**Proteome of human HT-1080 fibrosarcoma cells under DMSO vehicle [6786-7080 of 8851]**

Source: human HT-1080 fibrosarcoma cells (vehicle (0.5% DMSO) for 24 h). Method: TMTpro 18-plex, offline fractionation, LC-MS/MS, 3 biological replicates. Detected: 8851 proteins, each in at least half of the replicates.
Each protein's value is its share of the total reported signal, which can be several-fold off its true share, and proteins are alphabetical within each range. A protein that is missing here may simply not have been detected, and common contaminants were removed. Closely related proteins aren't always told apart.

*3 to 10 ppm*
{"gene name": "A0A2R8Y3M9", "accession": "A0A2R8Y3M9", "name": "readthrough, Complement factor I"}
{"gene name": "ABRACL", "accession": "Q9P1F3", "name": "Costars family protein ABRACL"}
{"gene name": "ADCY9", "accession": "O60503", "name": "Adenylate cyclase type 9"}
{"gene name": "ADGRA3", "accession": "Q8IWK6", "name": "Adhesion G protein-coupled receptor A3"}
{"gene name": "AFG1L", "accession": "Q8WV93", "name": "AFG1-like ATPase"}
{"gene name": "ALMS1", "accession": "Q8TCU4", "name": "Centrosome-associated protein ALMS1"}
{"gene name": "ANKS1A", "accession": "A0A3B3ISP1", "name": "Isoform of Q92625, Ankyrin repeat and sterile alpha motif domain containing 1A"}
{"gene name": "ANOS1", "accession": "P23352", "name": "Anosmin-1"}
{"gene name": "APBB1", "accession": "O00213", "name": "Amyloid beta precursor protein binding family B member 1"}
{"gene name": "APOBEC3G", "accession": "Q9HC16", "name": "DNA dC->dU-editing enzyme APOBEC-3G"}
{"gene name": "AREL1", "accession": "O15033", "name": "Apoptosis-resistant E3 ubiquitin protein ligase 1"}
{"gene name": "ARG2", "accession": "P78540", "name": "Arginase-2, mitochondrial"}
{"gene name": "ARHGAP30", "accession": "Q7Z6I6", "name": "Rho GTPase-activating protein 30"}
{"gene name": "ASB3", "accession": "Q9Y575", "name": "Ankyrin repeat and SOCS box protein 3"}
{"gene name": "ASXL2", "accession": "Q76L83", "name": "Putative Polycomb group protein ASXL2"}
{"gene name": "ATF3", "accession": "P18847", "name": "Cyclic AMP-dependent transcription factor ATF-3"}
{"gene name": "ATP5MJ", "accession": "P56378", "name": "ATP synthase F(0) complex subunit j, mitochondrial"}
{"gene name": "ATP6V1G2", "accession": "O95670", "name": "V-type proton ATPase subunit G 2"}
{"gene name": "AURKA", "accession": "O14965", "name": "Aurora kinase A"}
{"gene name": "B4GALT5", "accession": "O43286", "name": "Beta-1,4-galactosyltransferase 5"}
{"gene name": "BACE1", "accession": "P56817", "name": "Beta-secretase 1"}
{"gene name": "BET1", "accession": "Q68DU7", "name": "Isoform of O15155, Bet1 golgi vesicular membrane trafficking protein"}
{"gene name": "BMPR1A", "accession": "P36894", "name": "Bone morphogenetic protein receptor type-1A"}
{"gene name": "BNC2", "accession": "Q6ZN30", "name": "Zinc finger protein basonuclin-2"}
{"gene name": "BRI3", "accession": "O95415", "name": "Membrane protein BRI3"}
{"gene name": "C9orf85", "accession": "Q96MD7", "name": "Uncharacterized protein C9orf85"}
{"gene name": "CAMK1D", "accession": "Q8IU85", "name": "Calcium/calmodulin-dependent protein kinase type 1D"}
{"gene name": "CAMKMT", "accession": "Q7Z624", "name": "Calmodulin-lysine N-methyltransferase"}
{"gene name": "CARD6", "accession": "Q9BX69", "name": "Caspase recruitment domain-containing protein 6"}
{"gene name": "CCBE1", "accession": "Q6UXH8", "name": "Collagen and calcium-binding EGF domain-containing protein 1"}
{"gene name": "CCDC126", "accession": "Q96EE4", "name": "Coiled-coil domain-containing protein 126"}
{"gene name": "CCDC28A", "accession": "Q8IWP9", "name": "Coiled-coil domain-containing protein 28A"}
{"gene name": "CCDC85B", "accession": "Q15834", "name": "Coiled-coil domain-containing protein 85B"}
{"gene name": "CCNQ", "accession": "Q8N1B3", "name": "Cyclin-Q"}
{"gene name": "CDC25C", "accession": "P30307", "name": "M-phase inducer phosphatase 3"}
{"gene name": "CDK16", "accession": "Q00536", "name": "Cyclin-dependent kinase 16"}
{"gene name": "CENPV", "accession": "Q7Z7K6", "name": "Centromere protein V"}
{"gene name": "CEP104", "accession": "A0A6Q8PH69", "name": "Isoform of O60308, Centrosomal protein 104"}
{"gene name": "CFAP36", "accession": "Q96G28", "name": "Cilia- and flagella-associated protein 36"}
{"gene name": "CFAP97", "accession": "Q9P2B7", "name": "Cilia- and flagella-associated protein 97"}
{"gene name": "CHST10", "accession": "O43529", "name": "Carbohydrate sulfotransferase 10"}
{"gene name": "CIAO2A", "accession": "Q9H5X1", "name": "Cytosolic iron-sulfur assembly component 2A"}
{"gene name": "CMTM4", "accession": "Q8IZR5", "name": "CKLF-like MARVEL transmembrane domain-containing protein 4"}
{"gene name": "COA5", "accession": "Q86WW8", "name": "Cytochrome c oxidase assembly factor 5"}
{"gene name": "COX10", "accession": "Q12887", "name": "Protoheme IX farnesyltransferase, mitochondrial"}
{"gene name": "COX11", "accession": "Q9Y6N1", "name": "Cytochrome c oxidase assembly protein COX11, mitochondrial"}
{"gene name": "CPTP", "accession": "Q5TA50", "name": "Ceramide-1-phosphate transfer protein"}
{"gene name": "CTDSP1", "accession": "Q9GZU7", "name": "Carboxy-terminal domain RNA polymerase II polypeptide A small phosphatase 1"}
{"gene name": "CTNNA2", "accession": "P26232", "name": "Catenin alpha-2"}
{"gene name": "CUEDC1", "accession": "Q9NWM3", "name": "CUE domain-containing protein 1"}
{"gene name": "DCAF10", "accession": "Q5QP82", "name": "DDB1- and CUL4-associated factor 10"}
{"gene name": "DCAF11", "accession": "Q8TEB1", "name": "DDB1- and CUL4-associated factor 11"}
{"gene name": "DCAF12", "accession": "Q5T6F0", "name": "DDB1- and CUL4-associated factor 12"}
{"gene name": "DCUN1D4", "accession": "Q92564", "name": "DCN1-like protein 4"}
{"gene name": "DENND6A", "accession": "Q8IWF6", "name": "Protein DENND6A"}
{"gene name": "DESI1", "accession": "Q6ICB0", "name": "Desumoylating isopeptidase 1"}
{"gene name": "DMTF1", "accession": "Q9Y222", "name": "Cyclin-D-binding Myb-like transcription factor 1"}
{"gene name": "DNLZ", "accession": "Q5SXM8", "name": "DNL-type zinc finger protein"}
{"gene name": "DOLK", "accession": "Q9UPQ8", "name": "Dolichol kinase"}
{"gene name": "DSTYK", "accession": "Q6XUX3", "name": "Dual serine/threonine and tyrosine protein kinase"}
{"gene name": "DVL1", "accession": "O14640", "name": "Segment polarity protein dishevelled homolog DVL-1"}
{"gene name": "DVL3", "accession": "Q92997", "name": "Segment polarity protein dishevelled homolog DVL-3"}
{"gene name": "EDEM2", "accession": "Q9BV94", "name": "ER degradation-enhancing alpha-mannosidase-like protein 2"}
{"gene name": "ELK3", "accession": "P41970", "name": "ETS domain-containing protein Elk-3"}
{"gene name": "ENTPD6", "accession": "Q5QPI9", "name": "Isoform of O75354, Ectonucleoside triphosphate diphosphohydrolase 6"}
{"gene name": "FAM193A", "accession": "A0A1B0GVL4", "name": "Isoform of P78312, Family with sequence similarity 193 member A"}
{"gene name": "FASTKD1", "accession": "Q53R41", "name": "FAST kinase domain-containing protein 1, mitochondrial"}
{"gene name": "FBXW8", "accession": "Q8N3Y1", "name": "F-box/WD repeat-containing protein 8"}
{"gene name": "FBXW9", "accession": "Q5XUX1", "name": "F-box/WD repeat-containing protein 9"}
{"gene name": "FMN1", "accession": "Q68DA7", "name": "Formin-1"}
{"gene name": "FOXR2", "accession": "Q6PJQ5", "name": "Forkhead box protein R2"}
{"gene name": "FRS2", "accession": "Q8WU20", "name": "Fibroblast growth factor receptor substrate 2"}
{"gene name": "FZR1", "accession": "Q9UM11", "name": "Fizzy-related protein homolog"}
{"gene name": "GAP43", "accession": "P17677", "name": "Neuromodulin"}
{"gene name": "GMIP", "accession": "Q9P107", "name": "GEM-interacting protein"}
{"gene name": "GNPDA2", "accession": "Q8TDQ7", "name": "Glucosamine-6-phosphate deaminase 2"}
{"gene name": "GPN2", "accession": "Q9H9Y4", "name": "GPN-loop GTPase 2"}
{"gene name": "GRAMD4", "accession": "Q6IC98", "name": "GRAM domain-containing protein 4"}
{"gene name": "GUCY1B1", "accession": "A0A494C1B9", "name": "Isoform of Q02153, guanylate cyclase"}
{"gene name": "HASPIN", "accession": "Q8TF76", "name": "Serine/threonine-protein kinase haspin"}
{"gene name": "HDAC4", "accession": "A0A7I2SVS4", "name": "Isoform of P56524, Histone deacetylase"}
{"gene name": "HERC3", "accession": "Q15034", "name": "Probable E3 ubiquitin-protein ligase HERC3"}
{"gene name": "HEXIM2", "accession": "Q96MH2", "name": "Protein HEXIM2"}
{"gene name": "HOMER2", "accession": "Q9NSB8", "name": "Homer protein homolog 2"}
{"gene name": "HSD17B7", "accession": "P56937", "name": "3-keto-steroid reductase/17-beta-hydroxysteroid dehydrogenase 7"}
{"gene name": "ICAM1", "accession": "P05362", "name": "Intercellular adhesion molecule 1"}
{"gene name": "IFRD1", "accession": "O00458", "name": "Interferon-related developmental regulator 1"}
{"gene name": "IFT22", "accession": "Q9H7X7", "name": "Intraflagellar transport protein 22 homolog"}
{"gene name": "IFT43", "accession": "Q96FT9", "name": "Intraflagellar transport protein 43 homolog"}
{"gene name": "IFT70A", "accession": "Q86WT1", "name": "Intraflagellar transport protein 70A"}
{"gene name": "ING3", "accession": "Q9NXR8", "name": "Inhibitor of growth protein 3"}
{"gene name": "KBTBD7", "accession": "Q8WVZ9", "name": "Kelch repeat and BTB domain-containing protein 7"}
{"gene name": "KCNQ5", "accession": "F8WEA4", "name": "Isoform of Q9NR82, Potassium voltage-gated channel subfamily Q member 5"}
{"gene name": "KDM4D", "accession": "Q6B0I6", "name": "Lysine-specific demethylase 4D"}
{"gene name": "KLHL12", "accession": "Q53G59", "name": "Kelch-like protein 12"}
{"gene name": "KLHL20", "accession": "Q9Y2M5", "name": "Kelch-like protein 20"}
{"gene name": "KLHL8", "accession": "Q9P2G9", "name": "Kelch-like protein 8"}
{"gene name": "L3MBTL2", "accession": "Q969R5", "name": "Lethal(3)malignant brain tumor-like protein 2"}
{"gene name": "LITAF", "accession": "I3L1H3", "name": "Isoform of Q99732, Lipopolysaccharide induced TNF factor"}
{"gene name": "LMTK2", "accession": "Q8IWU2", "name": "Serine/threonine-protein kinase LMTK2"}
{"gene name": "LRRC1", "accession": "Q9BTT6", "name": "Leucine-rich repeat-containing protein 1"}
{"gene name": "LTBP4", "accession": "Q8N2S1", "name": "Latent-transforming growth factor beta-binding protein 4"}
{"gene name": "LTBR", "accession": "P36941", "name": "Tumor necrosis factor receptor superfamily member 3"}
{"gene name": "LYRM2", "accession": "G3V136", "name": "Isoform of Q9NU23, LYR motif-containing protein 2"}
{"gene name": "MACIR", "accession": "Q96GV9", "name": "Macrophage immunometabolism regulator"}
{"gene name": "MAGEA12", "accession": "P43365", "name": "Melanoma-associated antigen 12"}
{"gene name": "MAPKAP1", "accession": "Q9BPZ7", "name": "Target of rapamycin complex 2 subunit MAPKAP1"}
{"gene name": "MED21", "accession": "Q13503", "name": "Mediator of RNA polymerase II transcription subunit 21"}
{"gene name": "METTL18", "accession": "O95568", "name": "Histidine protein methyltransferase 1 homolog"}
{"gene name": "MLLT10", "accession": "P55197", "name": "Protein AF-10"}
{"gene name": "MMP1", "accession": "P03956", "name": "Interstitial collagenase"}
{"gene name": "MNT", "accession": "Q99583", "name": "Max-binding protein MNT"}
{"gene name": "MRTFA", "accession": "A0A499FIJ6", "name": "Isoform of Q969V6, Myocardin related transcription factor A"}
{"gene name": "MT1F", "accession": "P04733", "name": "Metallothionein-1F"}
{"gene name": "MTBP", "accession": "Q96DY7", "name": "Mdm2-binding protein"}
{"gene name": "MTERF1", "accession": "Q99551", "name": "Transcription termination factor 1, mitochondrial"}
{"gene name": "MTFR1", "accession": "Q15390", "name": "Mitochondrial fission regulator 1"}
{"gene name": "MTMR3", "accession": "Q13615", "name": "Phosphatidylinositol-3,5-bisphosphate 3-phosphatase MTMR3"}
{"gene name": "MYH15", "accession": "Q9Y2K3", "name": "Myosin-15"}
{"gene name": "MYNN", "accession": "Q9NPC7", "name": "Myoneurin"}
{"gene name": "NAV2", "accession": "Q8IVL1", "name": "Neuron navigator 2"}
{"gene name": "NBDY", "accession": "A0A0U1RRE5", "name": "Negative regulator of P-body association"}
{"gene name": "NCOA1", "accession": "Q15788", "name": "Nuclear receptor coactivator 1"}
{"gene name": "NDOR1", "accession": "Q9UHB4", "name": "NADPH-dependent diflavin oxidoreductase 1"}
{"gene name": "NFYB", "accession": "F8VSL3", "name": "Isoform of P25208, Nuclear transcription factor Y subunit beta"}
{"gene name": "NISCH", "accession": "Q9Y2I1", "name": "Nischarin"}
{"gene name": "NME6", "accession": "A0A0C4DG91", "name": "Isoform of O75414, Nucleoside diphosphate kinase"}
{"gene name": "NRIP3", "accession": "Q9NQ35", "name": "Nuclear receptor-interacting protein 3"}
{"gene name": "OGFRL1", "accession": "Q5TC84", "name": "Opioid growth factor receptor-like protein 1"}
{"gene name": "PABIR1", "accession": "Q96E09", "name": "PPP2R1A-PPP2R2A-interacting phosphatase regulator 1"}
{"gene name": "PANK2", "accession": "Q9BZ23", "name": "Pantothenate kinase 2, mitochondrial"}
{"gene name": "PAQR4", "accession": "Q8N4S7", "name": "Progestin and adipoQ receptor family member 4"}
{"gene name": "PARD3B", "accession": "Q8TEW8", "name": "Partitioning defective 3 homolog B"}
{"gene name": "PCNX1", "accession": "Q96RV3", "name": "Pecanex-like protein 1"}
{"gene name": "PDSS1", "accession": "Q5T2R2", "name": "All trans-polyprenyl-diphosphate synthase PDSS1"}
{"gene name": "PEX13", "accession": "Q92968", "name": "Peroxisomal membrane protein PEX13"}
{"gene name": "PFKFB2", "accession": "O60825", "name": "6-phosphofructo-2-kinase/fructose-2,6-bisphosphatase 2"}
{"gene name": "PHC1", "accession": "P78364", "name": "Polyhomeotic-like protein 1"}
{"gene name": "PHTF2", "accession": "Q8N3S3", "name": "Protein PHTF2"}
{"gene name": "PIAS2", "accession": "O75928", "name": "E3 SUMO-protein ligase PIAS2"}
{"gene name": "PIGN", "accession": "A0A1W2PQA9", "name": "Isoform of O95427, GPI ethanolamine phosphate transferase 1"}
{"gene name": "PLA2G4A", "accession": "P47712", "name": "Cytosolic phospholipase A2"}
{"gene name": "PLEKHJ1", "accession": "Q9NW61", "name": "Pleckstrin homology domain-containing family J member 1"}
{"gene name": "PNPLA2", "accession": "Q96AD5", "name": "Patatin-like phospholipase domain-containing protein 2"}
{"gene name": "POLR2K", "accession": "P53803", "name": "DNA-directed RNA polymerases I, II, and III subunit RPABC4"}
{"gene name": "POMT1", "accession": "Q9Y6A1", "name": "Protein O-mannosyl-transferase 1"}
{"gene name": "PPARD", "accession": "Q03181", "name": "Peroxisome proliferator-activated receptor delta"}
{"gene name": "PPL", "accession": "O60437", "name": "Periplakin"}
{"gene name": "PPP1R15A", "accession": "A0A994J786", "name": "Isoform of O75807, Protein phosphatase 1 regulatory subunit 15A"}
{"gene name": "PPP2R3B", "accession": "A0A0G2JN52", "name": "Isoform of Q9Y5P8, Serine/threonine-protein phosphatase 2A regulatory subunit B'' subunit beta"}
{"gene name": "PRKAR1B", "accession": "P31321", "name": "cAMP-dependent protein kinase type I-beta regulatory subunit"}
{"gene name": "PRKCE", "accession": "Q02156", "name": "Protein kinase C epsilon type"}
{"gene name": "PRKD1", "accession": "Q15139", "name": "Serine/threonine-protein kinase D1"}
{"gene name": "PRR9", "accession": "Q5T870", "name": "Proline-rich protein 9"}
{"gene name": "PTGS2", "accession": "P35354", "name": "Prostaglandin G/H synthase 2"}
{"gene name": "PTPRA", "accession": "P18433", "name": "Receptor-type tyrosine-protein phosphatase alpha"}
{"gene name": "RAB11A", "accession": "P62491", "name": "Ras-related protein Rab-11A"}
{"gene name": "RAB28", "accession": "P51157", "name": "Ras-related protein Rab-28"}
{"gene name": "RAD51B", "accession": "C9JYJ0", "name": "Isoform of O15315, RAD51 paralog B"}
{"gene name": "RALGAPA2", "accession": "Q2PPJ7", "name": "Ral GTPase-activating protein subunit alpha-2"}
{"gene name": "RALGPS2", "accession": "Q86X27", "name": "Ras-specific guanine nucleotide-releasing factor RalGPS2"}
{"gene name": "RDH10", "accession": "Q8IZV5", "name": "Retinol dehydrogenase 10"}
{"gene name": "RGS12", "accession": "O14924", "name": "Regulator of G-protein signaling 12"}
{"gene name": "RHPN2", "accession": "Q8IUC4", "name": "Rhophilin-2"}
{"gene name": "RIGI", "accession": "O95786", "name": "Antiviral innate immune response receptor RIG-I"}
{"gene name": "RNASEK-C17orf49", "accession": "H0YIS7", "name": "RNASEK-C17orf49 readthrough, RNASEK-C17orf49 readthrough"}
{"gene name": "RNF168", "accession": "Q8IYW5", "name": "E3 ubiquitin-protein ligase RNF168"}
{"gene name": "RNF41", "accession": "Q9H4P4", "name": "E3 ubiquitin-protein ligase NRDP1"}
{"gene name": "RUBCN", "accession": "Q92622", "name": "Run domain Beclin-1-interacting and cysteine-rich domain-containing protein"}
{"gene name": "SAC3D1", "accession": "A6NKF1", "name": "SAC3 domain-containing protein 1"}
{"gene name": "SAV1", "accession": "Q9H4B6", "name": "Protein salvador homolog 1"}
{"gene name": "SCARA3", "accession": "Q6AZY7", "name": "Scavenger receptor class A member 3"}
{"gene name": "SENP7", "accession": "Q9BQF6", "name": "Sentrin-specific protease 7"}
{"gene name": "SETD1B", "accession": "Q9UPS6", "name": "Histone-lysine N-methyltransferase SETD1B"}
{"gene name": "SH2B3", "accession": "Q9UQQ2", "name": "SH2B adapter protein 3"}
{"gene name": "SH2D5", "accession": "Q6ZV89", "name": "SH2 domain-containing protein 5"}
{"gene name": "SH3GL3", "accession": "Q99963", "name": "Endophilin-A3"}
{"gene name": "SHQ1", "accession": "Q6PI26", "name": "Protein SHQ1 homolog"}
{"gene name": "SKI", "accession": "P12755", "name": "Ski oncogene"}
{"gene name": "SLC25A25", "accession": "A0A804HLB0", "name": "Isoform of Q6KCM7, Solute carrier family 25 member 25"}
{"gene name": "SLC27A1", "accession": "Q6PCB7", "name": "Long-chain fatty acid transport protein 1"}
{"gene name": "SLC35E3", "accession": "Q7Z769", "name": "Solute carrier family 35 member E3"}
{"gene name": "SLC39A8", "accession": "Q9C0K1", "name": "Metal cation symporter ZIP8"}
{"gene name": "SLC41A3", "accession": "Q96GZ6", "name": "Solute carrier family 41 member 3"}
{"gene name": "SLC7A6OS", "accession": "Q96CW6", "name": "Probable RNA polymerase II nuclear localization protein SLC7A6OS"}
{"gene name": "SMARCD3", "accession": "Q6STE5", "name": "SWI/SNF-related matrix-associated actin-dependent regulator of chromatin subfamily D member 3"}
{"gene name": "SMPDL3A", "accession": "Q92484", "name": "Cyclic GMP-AMP phosphodiesterase SMPDL3A"}
{"gene name": "SNX14", "accession": "A0A804HID8", "name": "Isoform of Q9Y5W7, Sorting nexin 14"}
{"gene name": "SOS2", "accession": "Q07890", "name": "Son of sevenless homolog 2"}
{"gene name": "SPIN2A", "accession": "Q99865", "name": "Spindlin-2A"}
{"gene name": "SRF", "accession": "P11831", "name": "Serum response factor"}
{"gene name": "SSH3", "accession": "Q8TE77", "name": "Protein phosphatase Slingshot homolog 3"}
{"gene name": "STK33", "accession": "Q9BYT3", "name": "Serine/threonine-protein kinase 33"}
{"gene name": "STK35", "accession": "Q8TDR2", "name": "Serine/threonine-protein kinase 35"}
{"gene name": "SUPT4H1", "accession": "P63272", "name": "Transcription elongation factor SPT4"}
{"gene name": "SYS1", "accession": "Q8N2H4", "name": "Protein SYS1 homolog"}
{"gene name": "TAF1C", "accession": "Q15572", "name": "TATA box-binding protein-associated factor RNA polymerase I subunit C"}
{"gene name": "TBC1D7", "accession": "Q9P0N9", "name": "TBC1 domain family member 7"}
{"gene name": "TCHP", "accession": "Q9BT92", "name": "Trichoplein keratin filament-binding protein"}
{"gene name": "TEPSIN", "accession": "A0A1B0GV70", "name": "Isoform of Q96N21, TEPSIN adaptor related protein complex 4 accessory protein"}
{"gene name": "TIGD2", "accession": "Q4W5G0", "name": "Tigger transposable element-derived protein 2"}
{"gene name": "TINF2", "accession": "Q9BSI4", "name": "TERF1-interacting nuclear factor 2"}
{"gene name": "TLR3", "accession": "O15455", "name": "Toll-like receptor 3"}
{"gene name": "TMED8", "accession": "Q6PL24", "name": "Protein TMED8"}
{"gene name": "TMEM126B", "accession": "Q8IUX1", "name": "Complex I assembly factor TMEM126B, mitochondrial"}
{"gene name": "TMEM143", "accession": "Q96AN5", "name": "Transmembrane protein 143"}
{"gene name": "TMEM39A", "accession": "Q9NV64", "name": "Transmembrane protein 39A"}
{"gene name": "TMEM63B", "accession": "Q5T3F8", "name": "Mechanosensitive cation channel TMEM63B"}
{"gene name": "TMEM67", "accession": "H0YB69", "name": "Isoform of Q5HYA8, Transmembrane protein 67"}
{"gene name": "TNFSF9", "accession": "P41273", "name": "Tumor necrosis factor ligand superfamily member 9"}
{"gene name": "TNKS2", "accession": "Q9H2K2", "name": "Poly [ADP-ribose] polymerase tankyrase-2"}
{"gene name": "TNS2", "accession": "Q63HR2", "name": "Tensin-2"}
{"gene name": "TOB2", "accession": "Q14106", "name": "Protein Tob2"}
{"gene name": "TRIM14", "accession": "Q14142", "name": "Tripartite motif-containing protein 14"}
{"gene name": "TRIM68", "accession": "Q6AZZ1", "name": "E3 ubiquitin-protein ligase TRIM68"}
{"gene name": "TRMT2B", "accession": "Q96GJ1", "name": "tRNA (uracil-5-)-methyltransferase homolog B"}
{"gene name": "TST", "accession": "Q16762", "name": "Thiosulfate sulfurtransferase"}
{"gene name": "TUBE1", "accession": "Q9UJT0", "name": "Tubulin epsilon chain"}
{"gene name": "TYW5", "accession": "A2RUC4", "name": "tRNA wybutosine-synthesizing protein 5"}
{"gene name": "UBE2G1", "accession": "P62253", "name": "Ubiquitin-conjugating enzyme E2 G1"}
{"gene name": "ULK1", "accession": "O75385", "name": "Serine/threonine-protein kinase ULK1"}
{"gene name": "UPRT", "accession": "Q96BW1", "name": "Uracil phosphoribosyltransferase homolog"}
{"gene name": "USP30", "accession": "Q70CQ3", "name": "Ubiquitin carboxyl-terminal hydrolase 30"}
{"gene name": "USP46", "accession": "P62068", "name": "Ubiquitin carboxyl-terminal hydrolase 46"}
{"gene name": "UTY", "accession": "F5H8B4", "name": "Isoform of O14607, [histone H3]-trimethyl-L-lysine(27) demethylase"}
{"gene name": "VAMP3", "accession": "Q15836", "name": "Vesicle-associated membrane protein 3"}
{"gene name": "VDR", "accession": "A0A5K1VW50", "name": "Isoform of P11473, Vitamin D3 receptor"}
{"gene name": "VGLL4", "accession": "Q14135", "name": "Transcription cofactor vestigial-like protein 4"}
{"gene name": "VPS13B", "accession": "Q7Z7G8", "name": "Intermembrane lipid transfer protein VPS13B"}
{"gene name": "WDR54", "accession": "Q9H977", "name": "WD repeat-containing protein 54"}
{"gene name": "WRAP73", "accession": "Q9P2S5", "name": "WD repeat-containing protein WRAP73"}
{"gene name": "YIPF1", "accession": "Q9Y548", "name": "Protein YIPF1"}
{"gene name": "ZBTB20", "accession": "Q9HC78", "name": "Zinc finger and BTB domain-containing protein 20"}
{"gene name": "ZBTB3", "accession": "Q9H5J0", "name": "Zinc finger and BTB domain-containing protein 3"}
{"gene name": "ZC3H12C", "accession": "Q9C0D7", "name": "Probable ribonuclease ZC3H12C"}
{"gene name": "ZC3HAV1L", "accession": "Q96H79", "name": "Zinc finger CCCH-type antiviral protein 1-like"}
{"gene name": "ZCCHC7", "accession": "Q8N3Z6", "name": "Zinc finger CCHC domain-containing protein 7"}
{"gene name": "ZEB2", "accession": "A0A1B0GV02", "name": "Isoform of O60315, Zinc finger E-box binding homeobox 2"}
{"gene name": "ZFAND2A", "accession": "A8MYA3", "name": "Isoform of Q8N6M9, Zinc finger AN1-type containing 2A"}
{"gene name": "ZFAND2B", "accession": "Q8WV99", "name": "AN1-type zinc finger protein 2B"}
{"gene name": "ZHX2", "accession": "Q9Y6X8", "name": "Zinc fingers and homeoboxes protein 2"}
{"gene name": "ZMAT3", "accession": "A0A494C120", "name": "Isoform of Q9HA38, Zinc finger matrin-type 3"}
{"gene name": "ZNF133", "accession": "P52736", "name": "Zinc finger protein 133"}
{"gene name": "ZNF142", "accession": "A0A7P0N7C4", "name": "Isoform of P52746, Zinc finger protein 142"}
{"gene name": "ZNF175", "accession": "Q9Y473", "name": "Zinc finger protein 175"}
{"gene name": "ZNF277", "accession": "Q9NRM2", "name": "Zinc finger protein 277"}
{"gene name": "ZNF445", "accession": "P59923", "name": "Zinc finger protein 445"}
{"gene name": "ZNF516", "accession": "Q92618", "name": "Zinc finger protein 516"}
{"gene name": "ZNF7", "accession": "E9PJZ3", "name": "Isoform of P17097, Zinc finger protein 7"}
{"gene name": "ZNF827", "accession": "H0Y9M2", "name": "Isoform of Q17R98, Zinc finger protein 827"}
{"gene name": "ZNF845", "accession": "Q96IR2", "name": "Zinc finger protein 845"}

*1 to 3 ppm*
{"gene": "AP5M1", "protein id": "E7EQ45", "protein": "Isoform of Q9H0R1, AP-5 complex subunit mu-1"}
{"gene": "ARHGAP39", "protein id": "Q9C0H5", "protein": "Rho GTPase-activating protein 39"}
{"gene": "ATXN7", "protein id": "O15265", "protein": "Ataxin-7"}
{"gene": "BPHL", "protein id": "Q86WA6", "protein": "Serine hydrolase BPHL"}
{"gene": "DDR1", "protein id": "Q08345", "protein": "Epithelial discoidin domain-containing receptor 1"}
{"gene": "DEGS1", "protein id": "O15121", "protein": "Sphingolipid delta(4)-desaturase DES1"}
{"gene": "EEF1AKMT2", "protein id": "Q5JPI9", "protein": "EEF1A lysine methyltransferase 2"}
{"gene": "FANCE", "protein id": "Q9HB96", "protein": "Fanconi anemia group E protein"}
{"gene": "FASTK", "protein id": "Q14296", "protein": "Fas-activated serine/threonine kinase"}
{"gene": "FOSB", "protein id": "P53539", "protein": "Protein FosB"}
{"gene": "HMBOX1", "protein id": "Q6NT76", "protein": "Homeobox-containing protein 1"}
{"gene": "HROB", "protein id": "Q8N3J3", "protein": "Homologous recombination OB-fold protein"}
{"gene": "IL13RA1", "protein id": "P78552", "protein": "Interleukin-13 receptor subunit alpha-1"}
{"gene": "KATNBL1", "protein id": "Q9H079", "protein": "KATNB1-like protein 1"}
{"gene": "KMT2E", "protein id": "Q8IZD2", "protein": "Inactive histone-lysine N-methyltransferase 2E"}
{"gene": "LRP4", "protein id": "O75096", "protein": "Low-density lipoprotein receptor-related protein 4"}
{"gene": "LRP5", "protein id": "O75197", "protein": "Low-density lipoprotein receptor-related protein 5"}
{"gene": "MAGI3", "protein id": "Q5TCQ9", "protein": "Membrane-associated guanylate kinase, WW and PDZ domain-containing protein 3"}
{"gene": "METTL8", "protein id": "B3KW44", "protein": "Isoform of Q9H825, tRNA N(3)-methylcytidine methyltransferase"}
{"gene": "MFHAS1", "protein id": "Q9Y4C4", "protein": "Malignant fibrous histiocytoma-amplified sequence 1"}
{"gene": "MRPL52", "protein id": "Q86TS9", "protein": "Large ribosomal subunit protein mL52"}
{"gene": "NAA80", "protein id": "Q93015", "protein": "N-alpha-acetyltransferase 80"}
{"gene": "NHSL3", "protein id": "Q9P206", "protein": "NHS-like protein 3"}
{"gene": "PDE7A", "protein id": "Q13946", "protein": "High affinity 3',5'-cyclic-AMP phosphodiesterase 7A"}
{"gene": "PHF12", "protein id": "Q96QT6", "protein": "PHD finger protein 12"}
{"gene": "PRELID1", "protein id": "Q9Y255", "protein": "PRELI domain-containing protein 1, mitochondrial"}
{"gene": "PSEN2", "protein id": "A0A7I2V5S6", "protein": "Isoform of P49810, Presenilin"}
{"gene": "RBM18", "protein id": "Q96H35", "protein": "Probable RNA-binding protein 18"}
{"gene": "RSAD1", "protein id": "Q9HA92", "protein": "Radical S-adenosyl methionine domain-containing protein 1, mitochondrial"}
{"gene": "SCAPER", "protein id": "Q9BY12", "protein": "S phase cyclin A-associated protein in the endoplasmic reticulum"}
{"gene": "SLF1", "protein id": "Q9BQI6", "protein": "SMC5-SMC6 complex localization factor protein 1"}
{"gene": "SMIM26", "protein id": "A0A096LP01", "protein": "Small integral membrane protein 26"}
{"gene": "SMPD2", "protein id": "O60906", "protein": "Sphingomyelin phosphodiesterase 2"}
{"gene": "SNX16", "protein id": "P57768", "protein": "Sorting nexin-16"}
{"gene": "ST3GAL1", "protein id": "Q11201", "protein": "CMP-N-acetylneuraminate-beta-galactosamide-alpha-2,3-sialyltransferase 1"}
{"gene": "SUV39H2", "protein id": "Q9H5I1", "protein": "Histone-lysine N-methyltransferase SUV39H2"}
{"gene": "TAB3", "protein id": "Q8N5C8", "protein": "TGF-beta-activated kinase 1 and MAP3K7-binding protein 3"}
{"gene": "THSD4", "protein id": "Q6ZMP0", "protein": "Thrombospondin type-1 domain-containing protein 4"}
{"gene": "TMEM186", "protein id": "Q96B77", "protein": "Transmembrane protein 186"}
{"gene": "TMEM231", "protein id": "Q9H6L2", "protein": "Transmembrane protein 231"}
{"gene": "TMEM267", "protein id": "Q0VDI3", "protein": "Transmembrane protein 267"}
{"gene": "TNFAIP1", "protein id": "Q13829", "protein": "BTB/POZ domain-containing adapter for CUL3-mediated RhoA degradation protein 2"}
{"gene": "TNIP2", "protein id": "Q8NFZ5", "protein": "TNFAIP3-interacting protein 2"}
{"gene": "WASF3", "protein id": "Q9UPY6", "protein": "Actin-binding protein WASF3"}